## SAUSA300_0340, FMN-dependent NADPH-azoreductase, Staphylococcus aureus

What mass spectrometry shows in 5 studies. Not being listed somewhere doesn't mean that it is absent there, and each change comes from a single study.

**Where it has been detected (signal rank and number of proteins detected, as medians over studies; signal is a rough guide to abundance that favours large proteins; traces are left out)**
cultured cells	#960 of 1500 (3 studies, 560 to 1300)

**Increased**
6 h vs 3 h of growth, in cells of Staphylococcus aureus USA300 LAC grown in TSB: 2.1x (n=4)
16 h vs 3 h of growth, in cells of Staphylococcus aureus USA300 LAC grown in TSB: 6.1x (n=4)
growth on bovine serum vs growth on BHI, in Staphylococcus aureus JE2 (MRSA) cultures grown on agar: 2.2x (n=5)

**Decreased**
Stk1 (pknB) disruption vs control sdrE disruption, in Staphylococcus aureus USA300 JE2 transposon mutants grown overnight in Todd Hewitt broth: 1.5x (n=4)
6 µM L15 (5 h) vs DMSO, in Staphylococcus aureus USA300 Lac (JE2) cells: 1.8x (n=4)
growth in milk vs growth on bovine serum, in Staphylococcus aureus JE2 (MRSA) cultures grown on agar: 2.2x (n=5)